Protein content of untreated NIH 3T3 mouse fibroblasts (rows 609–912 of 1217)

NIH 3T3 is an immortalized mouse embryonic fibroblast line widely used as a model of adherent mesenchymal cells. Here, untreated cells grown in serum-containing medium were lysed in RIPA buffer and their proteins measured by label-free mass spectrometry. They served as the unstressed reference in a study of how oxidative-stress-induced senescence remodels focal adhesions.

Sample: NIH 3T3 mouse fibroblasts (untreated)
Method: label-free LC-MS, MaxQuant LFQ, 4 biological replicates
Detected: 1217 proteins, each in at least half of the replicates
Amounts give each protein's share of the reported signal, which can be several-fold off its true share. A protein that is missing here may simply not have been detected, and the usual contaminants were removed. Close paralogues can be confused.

Rpl19 | 160 ppm, seen in 3 of 4
Cycs | 160 ppm, seen in 3 of 4
Fen1 | 160 ppm, seen in 3 of 4
Psmd8 | 160 ppm, seen in 3 of 4
Psmb3 | 160 ppm, seen in 3 of 4
Khsrp | 160 ppm, seen in 3 of 4
Ndufa4 | 160 ppm
Sars1 | 160 ppm
Anxa11 | 160 ppm, seen in 3 of 4
Rps27l | 160 ppm, seen in 2 of 4
Aimp1 | 160 ppm, seen in 3 of 4
Smarca5 | 160 ppm, seen in 3 of 4
Psmb6 | 160 ppm, seen in 3 of 4
Sqor | 160 ppm, seen in 3 of 4
Ergic1 | 160 ppm, seen in 3 of 4
Ube2n | 160 ppm, seen in 3 of 4
Prpsap1 | 160 ppm
Anxa4 | 150 ppm, seen in 3 of 4
Tmem43 | 150 ppm, seen in 3 of 4
Cav1 | 150 ppm, seen in 3 of 4
Arhgap1 | 150 ppm
Cyb5b | 150 ppm, seen in 3 of 4
Adsl | 150 ppm
Cbr1 | 150 ppm, seen in 3 of 4
Puf60 | 150 ppm, seen in 3 of 4
Acadl | 150 ppm, seen in 3 of 4
Psph | 150 ppm, seen in 3 of 4
Papss1 | 150 ppm, seen in 3 of 4
Plod3 | 150 ppm
Rbm39 | 150 ppm, seen in 3 of 4
Mtpn | 150 ppm
Dnm1l | 150 ppm
Top1 | 150 ppm, seen in 3 of 4
Dpp3 | 150 ppm, seen in 3 of 4
Sar1a | 150 ppm
Casp3 | 140 ppm, seen in 3 of 4
Nrdc | 140 ppm, seen in 3 of 4
Cops4 | 140 ppm
Ipo9 | 140 ppm
Gart | 140 ppm
Igf2bp1 | 140 ppm, seen in 3 of 4
Tnpo3 | 140 ppm
Pdhb | 140 ppm
Uqcrc1 | 140 ppm, seen in 3 of 4
Gls | 140 ppm
Psmb7 | 140 ppm
Eloc | 140 ppm, seen in 3 of 4
Ap1b1 | 140 ppm, seen in 3 of 4
Sod2 | 140 ppm, seen in 3 of 4
Ssrp1 | 140 ppm, seen in 3 of 4
Mat2b | 140 ppm, seen in 3 of 4
Mars1 | 140 ppm, seen in 3 of 4
Rsu1 | 140 ppm
Aifm1 | 140 ppm, seen in 3 of 4
Fxr1 | 140 ppm, seen in 3 of 4
Fkbp2 | 140 ppm
Cavin2 | 140 ppm, seen in 3 of 4
Naa15 | 130 ppm
U2af2 | 130 ppm, seen in 3 of 4
Acads | 130 ppm
Nedd8 | 130 ppm
Lonp1 | 130 ppm
Arpc3 | 130 ppm
Gclm | 130 ppm, seen in 3 of 4
Gspt1/Gspt2 | 130 ppm, seen in 3 of 4
Crk | 130 ppm, seen in 3 of 4
Parp1 | 130 ppm, seen in 3 of 4
Uggt1 | 130 ppm
Tubb2a | 130 ppm, seen in 3 of 4
Ctsl | 130 ppm, seen in 3 of 4
Camk2d | 120 ppm, seen in 3 of 4
Lima1 | 120 ppm, seen in 3 of 4
Pdxdc1 | 120 ppm
Rtn3 | 120 ppm, seen in 3 of 4
Cops6 | 120 ppm, seen in 3 of 4
Macroh2a1 | 120 ppm, seen in 3 of 4
Dnpep | 120 ppm, seen in 3 of 4
Pgls | 120 ppm
Atp6v1b2 | 120 ppm, seen in 3 of 4
Ddx39a | 120 ppm, seen in 3 of 4
Csde1 | 120 ppm, seen in 3 of 4
Tsn | 120 ppm
Atp1b3 | 120 ppm, seen in 3 of 4
Capzb | 120 ppm, seen in 3 of 4
Man2a1 | 120 ppm
Hat1 | 120 ppm, seen in 3 of 4
Dnm1 | 120 ppm, seen in 3 of 4
Dnaja1 | 120 ppm, seen in 3 of 4
Upf1 | 120 ppm, seen in 3 of 4
Suclg2 | 110 ppm, seen in 3 of 4
Lig1 | 110 ppm
Eif5 | 110 ppm
Cops7a | 110 ppm
Cdk4 | 110 ppm, seen in 3 of 4
Coro1c | 110 ppm, seen in 3 of 4
Hmgb2 | 110 ppm, seen in 2 of 4
Pcx | 110 ppm
Dbnl | 110 ppm, seen in 3 of 4
Pitpna | 110 ppm, seen in 3 of 4
Nsfl1c | 110 ppm, seen in 3 of 4
Cpsf6 | 110 ppm
Drg1 | 110 ppm
Park7 | 110 ppm
Ugp2 | 110 ppm, seen in 3 of 4
Pafah1b3 | 110 ppm, seen in 3 of 4
Trnt1 | 110 ppm, seen in 3 of 4
Snrpd2 | 110 ppm, seen in 3 of 4
Serbp1 | 110 ppm, seen in 2 of 4
Pitrm1 | 110 ppm
Ppic | 110 ppm, seen in 3 of 4
Grb2 | 110 ppm, seen in 3 of 4
Caprin1 | 110 ppm, seen in 3 of 4
Acot2 | 110 ppm
Nsf | 110 ppm, seen in 3 of 4
Xpo5 | 110 ppm, seen in 3 of 4
Drg2 | 100 ppm, seen in 3 of 4
Oxsr1 | 100 ppm
Manf | 100 ppm, seen in 3 of 4
Cat | 100 ppm, seen in 3 of 4
Get3 | 100 ppm, seen in 3 of 4
Gps1 | 100 ppm
Steap3 | 100 ppm, seen in 3 of 4
Magohb/Magoh | 100 ppm, seen in 3 of 4
Ctbp1 | 100 ppm
Ephx1 | 100 ppm, seen in 3 of 4
Rpn2 | 100 ppm, seen in 3 of 4
Xpnpep1 | 100 ppm, seen in 3 of 4
Cnn3 | 100 ppm, seen in 3 of 4
Capns1 | 100 ppm
Echs1 | 100 ppm, seen in 3 of 4
Atl3 | 100 ppm
Chchd3 | 100 ppm, seen in 3 of 4
Sarnp | 99 ppm, seen in 3 of 4
Luc7l2 | 99 ppm, seen in 3 of 4
Snrpe | 99 ppm, seen in 3 of 4
Pgrmc1 | 99 ppm, seen in 2 of 4
Cops5 | 99 ppm, seen in 3 of 4
Abce1 | 98 ppm, seen in 3 of 4
Uso1 | 97 ppm, seen in 3 of 4
P4ha2 | 97 ppm, seen in 3 of 4
Rdx | 96 ppm
Ctsa | 96 ppm, seen in 3 of 4
Erp29 | 95 ppm, seen in 3 of 4
Septin11 | 95 ppm, seen in 3 of 4
Ssr1 | 95 ppm, seen in 3 of 4
Cd109 | 95 ppm, seen in 3 of 4
Ndufs1 | 94 ppm, seen in 3 of 4
Ptgis | 94 ppm, seen in 3 of 4
Igf2bp3 | 94 ppm, seen in 3 of 4
Naa50 | 94 ppm, seen in 3 of 4
Acadm | 93 ppm, seen in 3 of 4
Ide | 93 ppm, seen in 3 of 4
Capn1 | 93 ppm, seen in 3 of 4
Snx9 | 93 ppm, seen in 3 of 4
Pdxk | 93 ppm
Psmd4 | 92 ppm, seen in 2 of 4
Picalm | 92 ppm, seen in 3 of 4
Map1b | 91 ppm, seen in 3 of 4
Nans | 91 ppm, seen in 3 of 4
Ttll12 | 90 ppm, seen in 3 of 4
Bcat1 | 89 ppm, seen in 3 of 4
Smc3 | 89 ppm, seen in 3 of 4
Blvra | 89 ppm, seen in 3 of 4
Ssbp1 | 89 ppm, seen in 3 of 4
Tra2a | 88 ppm, seen in 3 of 4
Gnb2 | 88 ppm, seen in 3 of 4
Pabpn1 | 88 ppm, seen in 3 of 4
Rrp12 | 88 ppm, seen in 3 of 4
Eif1 | 88 ppm, seen in 3 of 4
Pygb | 88 ppm
Nudc | 87 ppm, seen in 3 of 4
Csnk2a1 | 87 ppm
Acot9/Acot10 | 87 ppm
Tsr1 | 87 ppm, seen in 3 of 4
Wars1 | 86 ppm, seen in 3 of 4
Msh2 | 86 ppm, seen in 3 of 4
Bub3 | 86 ppm, seen in 3 of 4
Myl6 | 85 ppm, seen in 3 of 4
Fkbp3 | 84 ppm, seen in 3 of 4
Vps26a | 84 ppm, seen in 3 of 4
Snx2 | 84 ppm, seen in 3 of 4
Twf1 | 84 ppm, seen in 3 of 4
Pes1 | 84 ppm, seen in 3 of 4
Dynll2 | 83 ppm, seen in 3 of 4
Rab21 | 83 ppm, seen in 3 of 4
Ykt6 | 83 ppm, seen in 3 of 4
Eci1 | 82 ppm
Scpep1 | 82 ppm, seen in 3 of 4
H2-L | 81 ppm, seen in 3 of 4
Api5 | 81 ppm, seen in 3 of 4
Prkcsh | 80 ppm, seen in 2 of 4
Hibch | 80 ppm
Ptpa | 80 ppm, seen in 3 of 4
Dcakd | 79 ppm
Pgp | 79 ppm, seen in 3 of 4
Smc1a | 79 ppm, seen in 3 of 4
Rdh11 | 79 ppm, seen in 3 of 4
Anp32e | 78 ppm, seen in 3 of 4
Polr1c | 78 ppm, seen in 3 of 4
Pdcd11 | 78 ppm, seen in 2 of 4
Gna11/Gna14 | 77 ppm
Ddx6 | 77 ppm, seen in 2 of 4
Srsf10 | 77 ppm, seen in 3 of 4
Ostf1 | 77 ppm, seen in 3 of 4
Cdc37 | 76 ppm, seen in 3 of 4
Ap2a1 | 76 ppm, seen in 3 of 4
Dpm1 | 76 ppm, seen in 3 of 4
Prkaca | 76 ppm, seen in 3 of 4
Fkbp10 | 76 ppm, seen in 3 of 4
Me1 | 76 ppm
Carhsp1 | 75 ppm, seen in 3 of 4
RTRAF | 75 ppm
Asph | 75 ppm, seen in 3 of 4
Apex1 | 74 ppm
Sh3bgrl | 74 ppm, seen in 2 of 4
Dnmt1 | 74 ppm
ppp2r5d | 74 ppm
Tuba1a/Tuba3a | 74 ppm
Tomm34 | 73 ppm, seen in 3 of 4
Gfm1 | 73 ppm, seen in 3 of 4
Gnas | 72 ppm, seen in 3 of 4
Kif5b | 72 ppm, seen in 3 of 4
Gtf2i | 72 ppm, seen in 3 of 4
Sh3kbp1 | 71 ppm, seen in 3 of 4
Srp68 | 71 ppm, seen in 3 of 4
Aldh1l2 | 71 ppm, seen in 3 of 4
Gmds | 70 ppm, seen in 3 of 4
Cbx1 | 70 ppm, seen in 3 of 4
Sgpl1 | 70 ppm, seen in 2 of 4
Comt | 70 ppm
Bysl | 70 ppm
Ddah2 | 70 ppm, seen in 2 of 4
Stat3 | 69 ppm
Ube2i | 69 ppm, seen in 2 of 4
Farsa | 68 ppm
Idh3g | 68 ppm, seen in 2 of 4
Psmd14 | 68 ppm
Gaa | 67 ppm, seen in 3 of 4
Pnp | 67 ppm, seen in 3 of 4
Bzw2 | 67 ppm, seen in 3 of 4
Galk1 | 66 ppm, seen in 3 of 4
Slc25a13 | 66 ppm
Mtrex | 66 ppm, seen in 3 of 4
Ube2k | 66 ppm, seen in 2 of 4
Ppp5c | 66 ppm, seen in 3 of 4
Slk | 65 ppm
Tomm40 | 65 ppm
Nap1l4 | 64 ppm, seen in 3 of 4
Eif2b1 | 64 ppm
Cyfip1 | 64 ppm, seen in 3 of 4
Lrrc47 | 64 ppm, seen in 3 of 4
Dnajc7 | 63 ppm, seen in 3 of 4
Napa | 63 ppm, seen in 3 of 4
Nudt5 | 63 ppm, seen in 3 of 4
Tbcd | 63 ppm, seen in 3 of 4
Rpl37a | 62 ppm, seen in 2 of 4
Pcyox1 | 62 ppm, seen in 3 of 4
Hnrnph2 | 62 ppm, seen in 3 of 4
Acaa1a/Acaa1b | 62 ppm
Glo1 | 62 ppm, seen in 3 of 4
Col6a3 | 62 ppm, seen in 3 of 4
Ctps2 | 61 ppm, seen in 3 of 4
Mad2l1 | 61 ppm, seen in 3 of 4
Prpf4 | 60 ppm, seen in 3 of 4
Acot7 | 60 ppm, seen in 2 of 4
Rpa1 | 60 ppm, seen in 3 of 4
Rbp1 | 60 ppm, seen in 3 of 4
Ap1g1 | 59 ppm, seen in 3 of 4
Tmco1 | 59 ppm, seen in 3 of 4
Gfpt1/Gfpt2 | 59 ppm, seen in 3 of 4
Strn3 | 59 ppm, seen in 3 of 4
Prkar1a | 59 ppm, seen in 3 of 4
Pds5b | 59 ppm
Septin5 | 59 ppm, seen in 3 of 4
Samm50 | 58 ppm, seen in 3 of 4
Slfn9 | 58 ppm, seen in 3 of 4
Atxn2l | 58 ppm, seen in 3 of 4
Acp1 | 58 ppm, seen in 2 of 4
Pmpcb | 58 ppm, seen in 3 of 4
Pepd | 58 ppm, seen in 3 of 4
Timm44 | 57 ppm, seen in 3 of 4
Ero1a | 57 ppm, seen in 3 of 4
Rbbp7 | 56 ppm, seen in 2 of 4
Snrnp70 | 56 ppm, seen in 2 of 4
Ncapd2 | 56 ppm, seen in 3 of 4
Ndufb10 | 56 ppm, seen in 3 of 4
Timm50 | 56 ppm, seen in 3 of 4
Sf3b2 | 55 ppm, seen in 2 of 4
Dcps | 55 ppm, seen in 3 of 4
Uchl5 | 55 ppm, seen in 3 of 4
Mrps23 | 54 ppm, seen in 3 of 4
Decr1 | 54 ppm, seen in 3 of 4
Usp7 | 54 ppm, seen in 3 of 4
H1-1 | 54 ppm, seen in 2 of 4
Snrpa1 | 54 ppm, seen in 3 of 4
Myh10 | 53 ppm, seen in 2 of 4
Memo1 | 53 ppm, seen in 2 of 4
Snrpa | 53 ppm, seen in 2 of 4
Dync1li1 | 53 ppm, seen in 3 of 4
Cttn | 53 ppm, seen in 2 of 4
Tyms | 53 ppm, seen in 3 of 4
Ptrh2 | 53 ppm
Elac2 | 53 ppm
Ipo4 | 52 ppm